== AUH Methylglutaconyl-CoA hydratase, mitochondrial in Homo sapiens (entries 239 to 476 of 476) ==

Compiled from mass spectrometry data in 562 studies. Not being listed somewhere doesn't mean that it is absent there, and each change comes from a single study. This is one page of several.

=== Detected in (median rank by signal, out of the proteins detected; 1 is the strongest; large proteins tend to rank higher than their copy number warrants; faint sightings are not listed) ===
jejunal enteroids; no. 3600 of 6700 (1 study)
memory T cells; no. 3300 of 5500 (1 study)
SaOS-2 cells; no. 3200 of 5400 (2 studies, 1600 to 4900)
colon; no. 2900 of 4400 (5 studies, 1100 to 3000)
iPSC-derived macrophages; no. 3600 of 6400 (2 studies, 1800 to 5300)
ARPE-19 cells; no. 4000 of 8300 (1 study)
iPSC-derived midbrain progenitor cells; no. 3700 of 6700 (1 study)
iPSC-derived cardiomyocyte differentiation culture; no. 3000 of 4400 (1 study)
DLD-1 cells; no. 4300 of 8900 (3 studies, 2400 to 5100)
K562 cells; no. 4000 of 7900 (4 studies, 2700 to 4600)
ovarian tumor; no. 3900 of 7300 (3 studies, 3400 to 4700)
Panc 10.05 cells; no. 3400 of 5500 (1 study)
A431 cells; no. 4100 of 7900 (3 studies, 2600 to 5400)
microglia; no. 3900 of 7200 (1 study)
SUM159PT cells; no. 3600 of 6000 (2 studies, 2800 to 4400)
A549 cells (Homo sapiens with Influenza A virus); no. 4300 of 8800 (2 studies, 3100 to 5500)
BT-474 cells; no. 3600 of 6100 (3 studies, 1900 to 3800)
naive T cells; no. 3400 of 5400 (1 study)
NCI-H292 cells; no. 3600 of 6000 (1 study)
colon mucosa; no. 3300 of 4900 (1 study)
fibroblasts (Homo sapiens with Human betaherpesvirus 5); no. 3900 of 6900 (1 study)
HLE-B3 cells; no. 3200 of 4600 (1 study)
HCT-15 cells; no. 3500 of 5400 (1 study)
MCF-7 cells; no. 4000 of 7100 (10 studies, middle half 3400 to 4300)
leukemic stem/progenitor cells; no. 4200 of 7800 (1 study)
HAP1 cells; no. 4000 of 7100 (9 studies, middle half 3600 to 4100)
A549 cells; no. 4100 of 7400 (14 studies, middle half 3500 to 4400)
vertebra bone marrow; no. 3500 of 5400 (1 study)
gastric cancer cell lines; no. 4200 of 7500 (1 study)
SK-MEL-28 cells; no. 5000 of 11000 (1 study)
MDA-MB-231 cells; no. 4200 of 7700 (5 studies, 2800 to 6200)
CD4+CCR6+ T cells; no. 3400 of 5000 (1 study)
HaCaT cells; no. 4200 of 7500 (4 studies, 2400 to 4900)
HaCaT cells (Homo sapiens with Human alphaherpesvirus 1); no. 3900 of 6600 (1 study)
T-ALL cells; no. 4200 of 7500 (1 study)
liver spheroids; no. 3700 of 5900 (1 study)
NCI-H1568 cells; no. 4100 of 7200 (1 study)
skin organoid epidermis; no. 4100 of 7100 (1 study)
SH-SY5Y cells; no. 4700 of 9400 (5 studies, 2800 to 6100)
H441 cells; no. 4300 of 7700 (2 studies, 4100 to 4600)
THP-1 cells; no. 3600 of 5200 (4 studies, 2700 to 4300)
trophectoderm-like cells; no. 4600 of 8600 (1 study)
KURAMOCHI cells; no. 3500 of 5100 (1 study)
pancreatic stroma; no. 3700 of 5300 (1 study)
RKO cells; no. 4300 of 7300 (2 studies, 3900 to 4600)
colorectal cancer organoids; no. 4000 of 6300 (2 studies, 3800 to 4200)
Jurkat cells; no. 4400 of 7500 (7 studies, 3100 to 5000)
HEK293 Flp-In cells; no. 4700 of 8400 (1 study)
AML cells; no. 4000 of 6000 (1 study)
placenta barrier model; no. 4300 of 7000 (1 study)
SNU-C5 cells; no. 4600 of 8000 (1 study)
OECM-1 cells; no. 4300 of 6700 (1 study)
SNU-C5 cells (Homo sapiens with Escherichia coli); no. 5000 of 9100 (1 study)
DKFZ-BT40 cells; no. 3900 of 5600 (1 study)
cortical organoids; no. 4100 of 6100 (1 study)
LNCaP AI cells; no. 4300 of 6700 (1 study)
A549-hACE2 cells; no. 4300 of 6700 (1 study)
EBC-1 cells; no. 4500 of 7100 (1 study)
melanoma; no. 4200 of 6100 (2 studies, 3400 to 5000)
umbilical vein endothelial cells; no. 4300 of 6500 (1 study)
MV4-11 cells; no. 4800 of 8100 (2 studies, 4300 to 5400)
kidney tubular epithelial cells; no. 5200 of 9200 (1 study)
iPSC-derived neural cells; no. 5000 of 8300 (1 study)
LS1034 cells; no. 4800 of 7900 (1 study)
foreskin fibroblasts; no. 5200 of 9000 (1 study)
cultured cancer cells; no. 5000 of 8300 (1 study)
U937 cells; no. 4700 of 7300 (1 study)
fibroblasts; no. 4700 of 7200 (2 studies, 4100 to 5300)
A549-hACE2 cells (Homo sapiens with Severe acute respiratory syndrome coronavirus 2); no. 4500 of 6700 (1 study)
synovial membrane; no. 4600 of 7000 (1 study)
A375 cells; no. 5200 of 8500 (2 studies, 5100 to 5300)
mesenchymal stem cells; no. 4700 of 6800 (1 study)
Flp-In 293 cells; no. 5000 of 7700 (1 study)
D283 Med cells; no. 5600 of 9600 (1 study)
cultured breast cell line; no. 4800 of 6900 (1 study)
valve interstitial cells; no. 5100 of 7600 (1 study)
MEL202 R625G-DEG cells; no. 5200 of 7900 (1 study)
BT-20 cells; no. 5400 of 8100 (1 study)
MD55A3 cells; no. 5200 of 7700 (1 study)
NCI-H1975 cells; no. 5300 of 7900 (1 study)
PC-3 cells; no. 5500 of 8300 (2 studies, 4900 to 6100)
HFFF-TERT fibroblasts (Homo sapiens with Human betaherpesvirus 5); no. 5300 of 7800 (1 study)
PANC-1 cells; no. 5600 of 8600 (1 study)
BLM cells; no. 5400 of 7700 (1 study)
endothelial colony forming cells; no. 5600 of 8300 (1 study)
HT-1080 cells; no. 5600 of 8200 (1 study)
lentoid bodies; no. 6000 of 8700 (1 study)

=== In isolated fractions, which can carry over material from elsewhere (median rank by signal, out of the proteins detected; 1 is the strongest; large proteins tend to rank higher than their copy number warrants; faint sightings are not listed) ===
substantia nigra, synaptosomes; no. 200 of 1100 (1 study)
angular gyrus, Sarkosyl-soluble fraction; no. 470 of 4000 (1 study)
cerebral cortex, synaptoneurosomes; no. 580 of 5400 (1 study)
angular gyrus, sarkosyl-insoluble fraction; no. 690 of 7500 (1 study)
substantia nigra, neuromelanin granules; no. 420 of 1800 (1 study)
white matter, extracellular vesicles; no. 730 of 3500 (1 study)
glomerulus, cellular fraction; no. 600 of 2300 (1 study)
HEK293 cells, mitochondria; no. 870 of 4200 (3 studies, 350 to 1300)
K562 cells, mitochondria; no. 770 of 3100 (1 study)
spinal cord, synaptoneurosomes; no. 1400 of 5500 (1 study)
retinal pigment epithelium, mitochondria-enriched fraction; no. 1200 of 4100 (1 study)
brain white matter, myelin; no. 1300 of 4600 (1 study)

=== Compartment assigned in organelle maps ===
mitochondrion; U2OS cells, NCI-H1975 cells, NCI-H2009 cells, Flp-In 293 cells, MRC-5 cells, fibroblasts, liver, HEK293 cells, SGBS adipocytes, iNeurons, A549 cells

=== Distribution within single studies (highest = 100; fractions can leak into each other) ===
SK-BR-3 cells 100, HCC70 cells 65, HCC1954 cells 54, HCC1569 cells 40, down to HCC1187 cells 32
HCC1419 cells 100, SUM149PT cells 66, CAL-51 cells 66, MDA-MB-157 cells 64, down to BT-20 cells 42
HCC2157 cells 100, SUM185PE cells 98, MDA-MB-468 cells 68, HCC1599 cells 68, down to BT-549 cells 37
hepatocytes 100, Kupffer cells 26, hepatic stellate cells 1
embryoid bodies 100, embryonic stem cells 77, foreskin fibroblasts 49
G-361 cells 100, SH-4 cells 21, A375 cells 21, RPMI-7951 cells 20, down to SK-MEL-3 cells 7
TALL-104 cells 100, COG-LL-355h cells 91, MHH-CALL-4 cells 72, TMD5 cells 65, down to PEER cells 26
KYSE-270 cells 100, TT cells 91, COR-L24 cells 4, SU.86.86 cells 3
HepG2 cells 100, HuH-1 cells 87, SNU-387 cells 59, Huh7 cells 58, down to HLE cells 10
AsPC-1 cells 100, HPAC cells 58, Panc 10.05 cells 47, MIA PaCa-2 cells 42, down to PANC-1 cells 8
LNCaP cells 100, HepG2 cells 12, RKO cells 10, HEK293 cells 8, down to A549 cells 1
HepG2 cells 100, HuH-1 cells 87, Huh7 cells 58, SNU-387 cells 58, down to HLE cells 10
SK-OV-3 cells 100, IGROV1 cells 52, OVSAHO cells 46, KURAMOCHI cells 36, down to A2780 cells 19
K562 cells 100, MOLM-16 cells 41, NOMO-1 cells 21
fractions of MDA-MB-231 cells: motile vesicles 100, blebbisomes 43, large extracellular vesicles 41, small extracellular vesicles 13

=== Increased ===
ITM2B knockdown vs control — migrasomes purified from human 786-O renal carcinoma cells — 1.6× (n=3)
gefitinib (48 h) vs untreated, both with control siRNA — human A431 epidermoid carcinoma cells — 1.4× (n=3)
HIV-1 and SARS-CoV-2 co-infection vs mock — primary human brain astrocytes cultured from healthy cortical tissue — 1.4× (n=3)
adipogenic differentiation (14 days) vs undifferentiated — human bone marrow-derived mesenchymal stromal cells expanded in culture — 2.1× (n=5)
cortical organoids (BrainPhys medium) vs undifferentiated iPSCs — 10-week cortical organoids differentiated from human induced pluripotent stem cells vs human induced pluripotent stem cells (UCLiOO017-A-1 line) — 2.2× (n=3)
conversion into adipocyte-like cells vs non-converted fibroblasts — normal human dermal fibroblasts cultured in vitro — quantified only in Adipocyte-like (n=6)
14 days of differentiation (PBS) vs undifferentiated — human neural stem cells differentiated in culture for 14 days vs human neural stem cells in culture — 1.8× (n=3)
rosiglitazone vs solvent control — adipocytes differentiated in culture from stromal vascular fraction cells of human subcutaneous adipose tissue — 3.5× (n=7)
doxycycline-induced EWSR1-ERG knockdown vs untreated — human EW-3 Ewing sarcoma cells with doxycycline-inducible EWSR1-ERG shRNA — 1.8× (n=3)
doxycycline-induced EWSR1-FLI1 knockdown vs untreated — human EW-7 Ewing sarcoma cells with doxycycline-inducible EWSR1-FLI1 shRNA — 1.7× (n=3)
5 µM FRB44 vs untreated — patient-derived GNS166 glioma stem cells cultured as adherent neural stem cell cultures — 1.6× (n=4)
5 µM FRB56 vs untreated — patient-derived GNS166 glioma stem cells cultured as adherent neural stem cell cultures — 1.8× (n=4)
TM9SF2 knockdown vs non-targeting shRNA control — human H460 lung cancer cells — 1.6× (n=3)
gefitinib-resistant HCC827/GR vs parental HCC827 — human HCC827 lung adenocarcinoma cells — 2.7× (n=3)
FLAG-UPF3A overexpression vs wild type — human HEK293 cells — quantified only in UPF3A overexpression (n=4)
NDUFB10 knockout vs wild type — human HEK293T cells — 1.8× (n=3)
serum starvation (0.01% FBS, 1 day) vs complete medium — proliferative early-passage human IMR90 lung fibroblasts — 1.5× (n=3)
Ngn2-induced neurons (18 days) vs hiPSCs — human hiPSC-derived Ngn2-induced neurons vs human hiPSCs — 4.9× (n=2)
FAM134A/B/C triple knockout vs wild type — day-12 induced neurons derived from human H9 embryonic stem cells — 1.4× (n=3)
FAM134A/B/C, TEX264 and CCPG1 quintuple knockout vs wild type — day-12 induced neurons derived from human H9 embryonic stem cells — 1.6× (n=3)
CCPG1 loss added to FAM134A/B/C and TEX264 quadruple knockout (quintuple vs quadruple knockout) — day-12 induced neurons derived from human H9 embryonic stem cells — 1.3× (n=3)
day 40 neurons vs undifferentiated iPSCs — human iPSC-derived NGN2-induced glial-free excitatory neurons (igNeurons) differentiated from iPSCs — quantified only in Day 40 (n=3)
day 7 of neuronal induction vs undifferentiated iPSCs — human iPSC-derived cells carrying doxycycline-inducible NGN2, cultured feeder-free — 2.1× (n=3)
day 14 of neuronal induction vs undifferentiated iPSCs — human iPSC-derived cells carrying doxycycline-inducible NGN2, cultured feeder-free — 2.5× (n=3)
day 60 vs day 5 of maturation, wild type — human iPSC-derived cardiomyocytes — 5.4× (n=3)
day 7 of neuronal differentiation vs undifferentiated iPSCs — human KOLF2.1J iPSCs differentiated into neurons in culture — 1.6× (n=5)
day 10 of neuronal differentiation vs undifferentiated iPSCs — human KOLF2.1J iPSCs differentiated into neurons in culture — 1.8× (n=5)
day 14 of neuronal differentiation vs undifferentiated iPSCs — human KOLF2.1J iPSCs differentiated into neurons in culture — 1.9× (n=5)
day 21 of neuronal differentiation vs undifferentiated iPSCs — human KOLF2.1J iPSCs differentiated into neurons in culture — 1.9× (n=5)
day 28 of neuronal differentiation vs undifferentiated iPSCs — human KOLF2.1J iPSCs differentiated into neurons in culture — 2.2× (n=5)
day 5 vs day 0 of doxycycline-induced NGN3 differentiation — human NGN3-inducible iPSC-derived neurons (NGN3m line) differentiated in culture — quantified only in Day 5 (n=3)
day 5 vs day 3 of doxycycline-induced NGN3 differentiation — human NGN3-inducible iPSC-derived neurons (NGN3m line) differentiated in culture — 1.6× (n=3)
day 13 of differentiation vs day 0 iPSCs — human Ff-I01 iPSCs differentiated into hepatocyte-like cells in 2D culture — 2× (n=3)
day 17 of differentiation vs day 0 iPSCs — human Ff-I01 iPSCs differentiated into hepatocyte-like cells in 2D culture — 3.8× (n=2)
day 21 of differentiation vs day 0 iPSCs — human Ff-I01 iPSCs differentiated into hepatocyte-like cells in 2D culture — 2.2× (n=3)
apical-out suspension culture vs Matrigel culture, both in differentiation medium for 6 days — human jejunal enteroids derived from adult stem cells — 2.3× (n=4)
differentiation day 1 (24 h) vs proliferating myoblasts (day -1) — immortalized human KM155C25 skeletal muscle satellite cells — 1.4× (n=3)
differentiation day 2 (48 h) vs proliferating myoblasts (day -1) — immortalized human KM155C25 skeletal muscle satellite cells — 1.4× (n=3)
differentiation day 3 (72 h) vs proliferating myoblasts (day -1) — immortalized human KM155C25 skeletal muscle satellite cells — 1.3× (n=3)
differentiation day 4 (96 h) vs proliferating myoblasts (day -1) — immortalized human KM155C25 skeletal muscle satellite cells — 1.3× (n=3)
hepatocellular carcinoma vs intrahepatic cholangiocarcinoma on normal liver — fresh-frozen tumour tissue from patients with liver or bile duct cancers — 3.9× (n=6)
LNCaP prostate cancer cells vs benign RWPE-1 cells, both in MEM — human LNCaP prostate cancer cells vs human RWPE-1 benign prostate epithelial cells — 1.5× (n=3)
compound T (48 h) vs DMSO — human LNCaP cells — 1.7× (n=3)
day 15 of differentiation vs day 0, wild type — human LUHMES cells differentiated towards neurons in culture — 2.1× (n=3)
co-culture with neural progenitor cells vs spheroids alone — human MCF-7 breast cancer cells FACS-sorted from 3D spheroids — 1.4× (n=4)
STARD7 shRNA knockdown vs control shRNA — human MCF7 breast cancer cells — 3.5× (n=3)
tamoxifen-resistant (TAMR) vs parental, both serum-starved and unstimulated — human MCF7 breast cancer cells — 1.5× (n=3)
long-term estrogen deprivation vs parental regular medium — human MCF7 breast cancer cells — 1.9× (n=3)
E14 (1 µM, 18 h) vs DMSO — human MM.1S multiple myeloma cells — 2× (n=4)
day 59 duct-like organoids vs day 13 pancreatic progenitors — pancreatic cells differentiated in vitro from human embryonic stem cell line HUES8 — 1.4× (n=3)
day 8 vs day 0 of neuronal induction, 2D culture — human ReNcell neural stem cells differentiated into neurons — 1.5× (n=2)
day 18 vs day 0 of neuronal induction, 2D culture — human ReNcell neural stem cells differentiated into neurons — 1.8× (n=2)
day 8 vs day 0 of neuronal induction, 3D culture — human ReNcell neural stem cells differentiated into neurons — 1.4× (n=2)
day 18 vs day 0 of neuronal induction, 3D culture — human ReNcell neural stem cells differentiated into neurons — 1.3× (n=2)
retinoic acid in 10% FBS for 6 days vs undifferentiated — human SH-SY5Y neuroblastoma cells — 2.1× (n=3)
retinoic acid then retinoic acid plus TPA in 10% FBS for 6 days vs undifferentiated — human SH-SY5Y neuroblastoma cells — 2.5× (n=3)
retinoic acid in 3% FBS for 6 days vs undifferentiated — human SH-SY5Y neuroblastoma cells — 2.2× (n=3)
retinoic acid then retinoic acid plus TPA in 3% FBS for 6 days vs undifferentiated — human SH-SY5Y neuroblastoma cells — 2.6× (n=3)
long-term endurance training vs untrained, in men — vastus lateralis skeletal muscle of adult men — 1.5× (n=9)
SW620 vs SW480 cells — human SW620 colorectal adenocarcinoma cells vs human SW480 colorectal adenocarcinoma cells — 1.7× (n=3)
PMA-differentiated M0 macrophages vs undifferentiated THP-1 monocytes — PMA-differentiated human THP-1 macrophages vs human THP-1 cells — 3× (n=3)
H2O2 (20 min) vs untreated — chromatin fraction of human U2OS cells — 1.9× (n=4)
H2O2 (60 min) vs untreated — chromatin fraction of human U2OS cells — 2.4× (n=4)
TBXT-inhibiting DARPin D4 vs control DARPin E3_5, both with non-targeting sgRNA — human UM-Chor1 chordoma cells expressing Cas9 — 1.5× (n=3)
TBXT-inhibiting DARPin D4 vs control DARPin E3_5, both with IGFBP3 knockout — human UM-Chor1 chordoma cells expressing Cas9 — 1.6× (n=3)

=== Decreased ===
EBV infection (4 days) vs uninfected — primary B cells isolated from human peripheral blood and cultured — 2.2× (n=3)
EBV infection (7 days) vs uninfected — primary B cells isolated from human peripheral blood and cultured — 2.2× (n=3)
EBV infection (14 days) vs uninfected — primary B cells isolated from human peripheral blood and cultured — 2.2× (n=3)
EBV infection (28 days) vs uninfected — primary B cells isolated from human peripheral blood and cultured — 2.6× (n=3)
alpha variant SARS-CoV-2 (7 days) vs not infected — human Calu-3 lung adenocarcinoma cells — 1.4× (n=3)
hESC-macrophage engraftment vs no macrophages, day 3 — engineered cardiac microtissues from human embryonic stem cell-derived cardiomyocytes and fibroblasts — 1.6× (n=7)
hESC-macrophage engraftment vs no macrophages, day 14 — engineered cardiac microtissues from human embryonic stem cell-derived cardiomyocytes and fibroblasts — 1.7× (n=9)
development group (neonates and infants) vs children and adults — brain microvessels isolated from post-mortem human cortex — 5.7× (n=10)
day 43 vs day 0 of differentiation — human cerebral organoids derived from stem cells — 1.4× (n=4)
day 70 vs day 0 of differentiation — human cerebral organoids derived from stem cells — 1.4× (n=4)
day 120 vs day 0 of differentiation — human cerebral organoids derived from stem cells — 1.6× (n=4)
primary colorectal cancer tumour vs normal colon tissue — formalin-fixed paraffin-embedded tissue from colorectal cancer patients — 1.8× (n=16)
colorectal cancer vs adenoma — colorectal carcinoma tissue vs colorectal adenoma tissue — 2× (n=30)
invasive carcinoma vs FOXJ1-negative epithelium — laser-microdissected epithelial cells from human fallopian tube lesions and high-grade serous carcinoma — 1.7× (n=6)
COX6B1 knockout vs wild type — human HEK293 cells — 2.4× (n=3)
ATP5F1B knockout vs wild type — human HEK293 cells — 1.7× (n=3)
HNF4A DNA-binding domain deletion vs wild type, at day 9 — hepatic progenitor cells (day 9 of differentiation) derived from human embryonic stem cells — 1.7× (n=4)
NCGC-6782 (1 µM, 24 h) vs DMSO — human HT-1080 cells — 2.5× (n=4)
day 1 vs day 0 of neuronal differentiation — H9 human embryonic stem cells differentiating into induced neurons by NGN2 induction — 2.3× (n=2)
day 2 vs day 0 of neuronal differentiation — H9 human embryonic stem cells differentiating into induced neurons by NGN2 induction — 2.7× (n=2)
day 4 vs day 0 of neuronal differentiation — H9 human embryonic stem cells differentiating into induced neurons by NGN2 induction — 2.3× (n=2)
day 6 vs day 0 of neuronal differentiation — H9 human embryonic stem cells differentiating into induced neurons by NGN2 induction — 1.8× (n=2); this study has 3 more such comparisons
Crohn's disease vs healthy control — intestinal biopsies (ileum or colon) from newly diagnosed, treatment-naive patients and healthy controls — 1.9× (n=67)
passage 0 vs day 17 of differentiation — human induced pluripotent stem cells differentiated into keratinocytes in culture — 3.9× (n=5)
day 4 of differentiation vs day 0 iPSCs — human Ff-I01 iPSCs differentiated into hepatocyte-like cells in 2D culture — 1.7× (n=2)
day 7 of differentiation vs day 0 iPSCs — human Ff-I01 iPSCs differentiated into hepatocyte-like cells in 2D culture — 1.5× (n=3)
day 9 of differentiation vs day 0 iPSCs — human Ff-I01 iPSCs differentiated into hepatocyte-like cells in 2D culture — 1.5× (n=3)
day 34 vs day 22 of differentiation — kidney organoids differentiated from human induced pluripotent stem cells — 2.7× (n=3)
hepatocellular carcinoma tumor vs adjacent non-tumor tissue — liver tissue from patients with hepatocellular carcinoma — 1.9× (n=124)
lung tumor vs normal tumor-adjacent tissue — lung tissue of non-small cell lung cancer patients — 1.5× (n=25)
TGF-β1 (10 days) vs untreated — human MCF10A cells — 1.5× (n=2)
acinar cell carcinoma vs normal — formalin-fixed paraffin-embedded pancreas tissue from people — 1.6× (n=9)
pancreatoblastoma vs normal — formalin-fixed paraffin-embedded pancreas tissue from people — 1.8× (n=9)
pancreatic ductal adenocarcinoma vs normal — formalin-fixed paraffin-embedded pancreas tissue from people — 3.1× (n=9)
PC3 prostate cancer cells vs benign RWPE-1 cells, both in MEM — human PC3 prostate cancer cells vs human RWPE-1 benign prostate epithelial cells — 16× (n=3)
signet ring carcinoma cells vs non-cancerous epithelial cells — laser-microdissected cells from formalin-fixed prostate tissue of a patient with signet ring cell carcinoma — 2.6× (n=3)
48 h after enzymatic dissociation vs undissociated monolayer — human induced pluripotent stem cell-derived retinal pigment epithelium monolayers — 1.6× (n=3)
MPP8 knockout vs non-targeting control — human SK-N-BE2 neuroblastoma cells expressing Cas9 — quantified only in NTC control (n=3)
temozolomide for 6 days vs untreated — human U251 glioblastoma cells under continuous temozolomide treatment — 1.5× (n=5)

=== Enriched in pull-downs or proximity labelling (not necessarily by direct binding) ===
PHB2-BirA*-Flag pull-down vs BirA*-Flag alone — streptavidin pull-downs from human cultured cells expressing BirA*-Flag fusions — 3.6× (n=3)
nucleosome pull-down vs empty beads — streptavidin-bead pull-downs from human HEK293T cell lysate — quantified only in nucleosome (n=3)
3D spheres enriched for cancer stem cells vs adherent 2D culture — primary high-grade serous ovarian cancer cells derived from patient ascites and cultured ex vivo — 2.3× (n=10)

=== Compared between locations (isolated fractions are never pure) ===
primary adipocytes vs stromal vascular fraction — Homo sapiens — 1.6× higher (n=7)
density fraction 7 (mitochondria-enriched EVs) vs fraction 4 (endo-lysosomal-enriched EVs) — extracellular vesicles isolated by density gradient from postmortem brain tissue of individuals with Alzheimer's disease — 2.3× higher (n=8)
density fraction 8 vs fraction 1 — extracellular vesicles isolated by density gradient from postmortem brain tissue of individuals with Alzheimer's disease — 3.5× higher (n=5)
membrane/organelle fraction vs cytosol, resting cells — Homo sapiens CD4+ T cells — 3.8× higher (n=3)
foreskin fibroblasts vs H9 embryonic stem cells — Homo sapiens — 1.3× lower (n=3)
foreskin fibroblasts vs HS980 embryonic stem cells — Homo sapiens — 1.6× lower (n=3)
hepatic stellate cells vs hepatocytes — Homo sapiens — 56× lower (n=3)
HepG2 cells vs PH5CH hepatocytes — Homo sapiens — 3.8× higher (n=3)
HLE cells vs PH5CH hepatocytes — Homo sapiens — 2.5× lower (n=3)
neurites vs somata, wild-type ZNF804A — Homo sapiens iPSC-derived cortical neurons — 1.7× lower (n=5)
MoVes vs small EVs — extracellular vesicles from human MDA-MB-231 breast cancer cells — 8.3× higher (n=3)
nucleus vs cytosol — human neural stem cells — 1.6× higher (n=4)
ductal organoids vs exocrine tissue — Homo sapiens — 2.9× lower (n=2)
type II vs type I fibers, before training — Homo sapiens skeletal muscle — 1.6× lower (n=12)
type 2 vs type 1 fibres, before training — Homo sapiens — 1.8× lower (n=5)
white matter vs cortex in control brain — laser-microdissected formalin-fixed post-mortem human brain tissue — 3.1× lower (n=3)